Title: Gria4 (Glutamate receptor 4) in Rattus norvegicus

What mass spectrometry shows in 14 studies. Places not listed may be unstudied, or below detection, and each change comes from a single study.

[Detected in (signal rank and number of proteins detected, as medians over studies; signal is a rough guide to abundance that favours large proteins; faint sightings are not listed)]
* cerebellum molecular layer | rank 1000 of 5100 (1 study)
* cerebellar white matter | rank 1900 of 4900 (1 study)
* brain | rank 1700 of 3700 (4 studies, 900 to 3500)
* cerebral cortex | rank 1900 of 3900 (1 study)
* hippocampus | rank 3000 of 8500 (2 studies, 2100 to 3800)
* spinal cord | rank 2600 of 6200 (3 studies, 2300 to 4300)
* frontal cortex | rank 3100 of 4800 (1 study)

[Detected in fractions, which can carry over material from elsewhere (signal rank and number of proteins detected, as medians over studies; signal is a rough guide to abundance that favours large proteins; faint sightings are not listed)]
* cortical neurons, cell surface | rank 230 of 830 (1 study)

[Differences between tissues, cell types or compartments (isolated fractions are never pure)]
* Rattus norvegicus brain; synaptic vesicle fraction vs synaptosome fraction: 38x lower (n=3)